**TurboID-YFP-LTI6b plasma membrane proximity labeling in wild-type Col-0 Arabidopsis seedlings**

LTI6b is a small protein anchored in the plasma membrane and is widely used as a plasma membrane marker. Five-day-old Col-0 seedlings expressing LTI6b fused to YFP and the promiscuous biotin ligase TurboID were briefly soaked in biotin, so that proteins near the plasma membrane became biotinylated. These were captured on streptavidin beads and compared with pull-downs from untagged Col-0 seedlings treated the same way, which capture naturally biotinylated proteins and proteins that bind the beads non-specifically.

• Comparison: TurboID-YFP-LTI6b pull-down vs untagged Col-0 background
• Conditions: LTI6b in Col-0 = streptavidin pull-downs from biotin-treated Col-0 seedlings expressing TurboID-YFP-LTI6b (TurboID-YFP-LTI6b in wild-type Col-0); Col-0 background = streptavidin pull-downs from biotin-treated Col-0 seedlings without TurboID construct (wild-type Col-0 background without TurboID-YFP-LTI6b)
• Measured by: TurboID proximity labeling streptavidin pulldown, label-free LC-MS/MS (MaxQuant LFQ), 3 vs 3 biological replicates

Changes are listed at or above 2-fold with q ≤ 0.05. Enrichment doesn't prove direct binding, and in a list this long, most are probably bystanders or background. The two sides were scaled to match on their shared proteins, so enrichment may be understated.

Of 1134 proteins compared, 109 were enriched.

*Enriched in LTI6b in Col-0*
• PMI1 (Protein PLASTID MOVEMENT IMPAIRED 1) [Q9C8E6] — 990-fold, 3/3 agree, q=0.002
• PHOT1 (Phototropin-1) [O48963] — 270-fold, 3/3 agree, q=0.01
• PATL2 (Patellin-2) [Q56ZI2] — 250-fold, 3/3 agree, q=0.02
• KLCR1 (Protein KINESIN LIGHT CHAIN-RELATED 1) [O81629] — 130-fold, 3/3 agree, q=0.01
• AHA11 (ATPase 11, plasma membrane-type) [Q9LV11] — 82-fold, 3/3 agree, q=0.01
• PATL1 (Patellin-1) [Q56WK6] — 42-fold, 3/3 agree, q=0.03

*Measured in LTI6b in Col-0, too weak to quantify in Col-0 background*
• HOP1 (Hsp70-Hsp90 organizing protein 1) [Q9LNB6] — 3/3 replicates
• SYP132 (Syntaxin-132) [Q8VZU2] — 3/3 replicates
• At5g64850 (FUNCTIONS IN: molecular_function unknown) [AT5G64850] — 3/3 replicates
• PAL2 (Phenylalanine ammonia-lyase 2) [P45724] — 3/3 replicates
• At1g10140 (At1g10140) [AT1G10140] — 3/3 replicates
• At1g65010 (Putative WEB family protein At1g65010, chloroplastic) [F4I8B9] — 3/3 replicates
• OBAP1A (Oil body-associated protein 1A) [Q9ZVY7] — 3/3 replicates
• At3g61260 (Uncharacterized protein At3g61260) [Q9M2D8] — 3/3 replicates
• DBP (Remorin) [O80837] — 3/3 replicates
• SOK3 (Protein SOSEKI 3) [Q8GYT8] — 3/3 replicates
• CBC2 (Serine/threonine-protein kinase 52) [Q9FGB1] — 3/3 replicates
• FPP4 (Filament-like plant protein 4) [Q0WSY2] — 3/3 replicates
• RIN4 (RPM1-interacting protein 4) [Q8GYN5] — 3/3 replicates
• PSI3 (Protein PSK SIMULATOR 3) [P0DO24] — 3/3 replicates
• At4g15930 (Dynein light chain type 1 family protein) [AT4G15930] — 3/3 replicates
• At1g16860 (Uncharacterized membrane protein At1g16860) [Q9FZ45] — 3/3 replicates
• AT3G63260 (Protein kinase superfamily protein) — 3/3 replicates
• WEB1 (Protein WEAK CHLOROPLAST MOVEMENT UNDER BLUE LIGHT 1) [O48724] — 3/3 replicates
• OBAP2A (Oil body-associated protein 2A) [Q941A4] — 3/3 replicates
• PMI2 (Protein PLASTID MOVEMENT IMPAIRED 2) [Q9C9N6] — 3/3 replicates
• BPA1 (Binding partner of ACD11 1) [Q9LFD5] — 3/3 replicates
• At2g44230 (Plant protein of unknown function (DUF946)) [AT2G44230] — 3/3 replicates
• NOI4 (Protein NOI4) [O22633] — 3/3 replicates
• AT1G78880.1 (Ubiquitin-specific protease family C19-related protein) — 3/3 replicates
• At3g48200 (unknown protein) [AT3G48200] — 3/3 replicates
• AT5G03660 (Family of unknown function (DUF662)) — 3/3 replicates
• HPCA1 (Leucine-rich repeat receptor protein kinase HPCA1) [Q8GZ99] — 3/3 replicates
• MSL9 (Mechanosensitive ion channel protein 9) [Q84M97] — 3/3 replicates
• At5g09960 (FUNCTIONS IN: molecular_function unknown) [AT5G09960] — 3/3 replicates
• At5g14720 (Protein kinase superfamily protein) [AT5G14720] — 3/3 replicates
• AT3G01860 (unknown protein) — 3/3 replicates
• PCAP1 (Plasma membrane-associated cation-binding protein 1) [Q96262] — 3/3 replicates
• XBAT35 (Putative E3 ubiquitin-protein ligase XBAT35) [Q4FE47] — 3/3 replicates
• FPP6 (Filament-like plant protein 6) [Q9C698] — 3/3 replicates
• SCAMP4 (Secretory carrier-associated membrane protein 4) [Q9C6X2] — 3/3 replicates
• At2g30930 (unknown protein) [AT2G30930] — 3/3 replicates
• PBL16 (Probable serine/threonine-protein kinase PBL16) [Q9FM85] — 3/3 replicates
• At5g47540 (Putative MO25-like protein At5g47540) [Q9FGK3] — 3/3 replicates
• NPSN13 (Novel plant SNARE 13) [Q9LRP1] — 3/3 replicates
• At3g52920 (Family of unknown function (DUF662)) [AT3G52920] — 3/3 replicates
• HERK1 (Receptor-like protein kinase HERK 1) [Q9LX66] — 3/3 replicates
• AGD14 (Probable ADP-ribosylation factor GTPase-activating protein AGD14) [Q8RXE7] — 3/3 replicates
• AT2G02170 (Remorin family protein) — 3/3 replicates
• PAL1 (Phenylalanine ammonia-lyase 1) [P35510] — 3/3 replicates
• JAC1 (J domain-containing protein required for chloroplast accumulation response 1) [Q9C9Q4] — 3/3 replicates
• CYS1 (Cysteine proteinase inhibitor 1) [Q945Q1] — 3/3 replicates
• AT1G67590 (Remorin family protein) — 3/3 replicates
• At4g33945 (ARM repeat superfamily protein) [AT4G33945] — 3/3 replicates
• AT2G37970.1 (SOUL heme-binding family protein) — 3/3 replicates
• GHR1 (LRR receptor-like serine/threonine-protein kinase GHR1) [C0LGQ9] — 3/3 replicates
• At1g23220 (Dynein light chain type 1 family protein) [AT1G23220] — 3/3 replicates
• PKS2 (Protein PHYTOCHROME KINASE SUBSTRATE 2) [Q9M9T4] — 3/3 replicates
• At5g16730 (WEB family protein At5g16730, chloroplastic) [Q9LFE4] — 3/3 replicates
• AT4G14350.2 (AGC (cAMP-dependent, cGMP-dependent and protein kinase C) kinase family protein) — 3/3 replicates
• SMT1 (Cycloartenol-C-24-methyltransferase) [Q9LM02] — 3/3 replicates
• NRP1 (Nodulin-related protein 1) [Q9ZQ80] — 3/3 replicates
• CPK1 (Calcium-dependent protein kinase 1) [Q06850] — 3/3 replicates
• CRK1 (CDPK-related kinase 1) [O80673] — 3/3 replicates
• NPSN11 (Novel plant SNARE 11) [Q944A9] — 3/3 replicates
• MSL6 (Mechanosensitive ion channel protein 6) [Q9SYM1] — 3/3 replicates
• AT3G23540 (alpha/beta-Hydrolases superfamily protein) — 3/3 replicates
• At4g14200 (Pentatricopeptide repeat (PPR) superfamily protein) [AT4G14200] — 3/3 replicates
• CBC1 (Serine/threonine-protein kinase 54) [Q9SSA4] — 3/3 replicates
• AT1G13650 (BEST Arabidopsis thaliana protein match is: 18S pre-ribosomal assembly protein gar2-related (TAIR:AT2G03810.4)) — 3/3 replicates
• At5g58950 (Protein kinase superfamily protein) [AT5G58950] — 3/3 replicates
• PIP5K9 (Phosphatidylinositol 4-phosphate 5-kinase 9) [Q8L850] — 3/3 replicates
• At1g06840 (Probable LRR receptor-like serine/threonine-protein kinase At1g06840) [C0LGD7] — 3/3 replicates
• AHA3 (ATPase 3, plasma membrane-type) [P20431] — 3/3 replicates
• AT2G14835 (RING/U-box superfamily protein) — 3/3 replicates
• At5g50860 (Protein kinase superfamily protein) [AT5G50860] — 3/3 replicates
• At5g63905 (unknown protein) [AT5G63905] — 3/3 replicates
• CNGC1 (Cyclic nucleotide-gated ion channel 1) [O65717] — 3/3 replicates
• At5g07910 (Leucine-rich repeat (LRR) family protein) [AT5G07910] — 3/3 replicates
• At4g39320 (microtubule-associated protein-related) [AT4G39320] — 3/3 replicates
• CXE11 (Probable carboxylesterase 11) [Q9LK21] — 3/3 replicates
• FH6 (Formin-like protein 6) [Q9FJX6] — 3/3 replicates
• AT5G16030 (unknown protein) — 3/3 replicates
• SRF7 (Protein STRUBBELIG-RECEPTOR FAMILY 7) [Q9LUL4] — 3/3 replicates
• NTMC2T6.1 (C2 domain-containing protein At1g53590) [Q93XX4] — 3/3 replicates
• WEL3 (Protein WEAK CHLOROPLAST MOVEMENT UNDER BLUE LIGHT-like 3) [Q9FMN1] — 3/3 replicates
• MSRB9 (Peptide methionine sulfoxide reductase B9) [Q84JT6] — 3/3 replicates
• AIR9 (187-kDa microtubule-associated protein AIR9) [F4IIU4] — 3/3 replicates
• At3g05900 (neurofilament protein-related) [AT3G05900] — 3/3 replicates
• ICR1 (Interactor of constitutive active ROPs 1) [Q8LE98] — 3/3 replicates
• At3g23310 (AGC (cAMP-dependent, cGMP-dependent and protein kinase C) kinase family protein) [AT3G23310] — 3/3 replicates
• At3g53040 (Late embryogenesis abundant protein At3g53040) [Q9LF88] — 3/3 replicates
• At1g11330 (G-type lectin S-receptor-like serine/threonine-protein kinase At1g11330) [Q9SXB8] — 3/3 replicates
• LIP5 (Protein HOMOLOG OF MAMMALIAN LYST-INTERACTING PROTEIN 5) [Q9SZ15] — 3/3 replicates
• PBL10 (Probable serine/threonine-protein kinase PBL10) [P46573] — 3/3 replicates
• At1g20760 (Calcium-binding EF hand family protein) [AT1G20760] — 3/3 replicates
• MES14 (Putative methylesterase 14, chloroplastic) [Q9FVW3] — 3/3 replicates
• At1g54610 (Probable serine/threonine-protein kinase At1g54610) [Q9ZVM9] — 3/3 replicates
• PKS4 (Protein PHYTOCHROME KINASE SUBSTRATE 4) [Q9FYE2] — 3/3 replicates
• M3KE1 (MAP3K epsilon protein kinase 1) [Q9LJD8] — 3/3 replicates
• IQD5 (Protein IQ-DOMAIN 5) [F4J061] — 3/3 replicates
• At4g24100 (Protein kinase superfamily protein) [AT4G24100] — 3/3 replicates
• AT3G05090.2 (Transducin/WD40 repeat-like superfamily protein) — 3/3 replicates
• At1g73460 (Protein kinase superfamily protein) [AT1G73460] — 3/3 replicates
• At4g28400 (Probable protein phosphatase 2C 58) [Q93YW5] — 3/3 replicates
• At5g64090 (FUNCTIONS IN: molecular_function unknown) [AT5G64090] — 3/3 replicates
• At5g37790 (Protein kinase superfamily protein) [AT5G37790] — 3/3 replicates
• At5g39590 (TLD-domain containing nucleolar protein) [AT5G39590] — 3/3 replicates
• PBS1 (Serine/threonine-protein kinase PBS1) [Q9FE20] — 3/3 replicates

The enriched proteins are largely plasma membrane or membrane-associated: the H+-ATPase AHA11, the syntaxin SYP132, remorin, patellins, phototropin-1 and the PI4P 5-kinase PIP5K9. Several hits, including PMI1, KLCR1, PKS4 and a WEB family protein, belong to the blue-light signalling and chloroplast-movement machinery that sits at the cell periphery. Proximity labeling reports nearness to the bait rather than stable binding, so some cytosolic proteins such as chaperones can appear.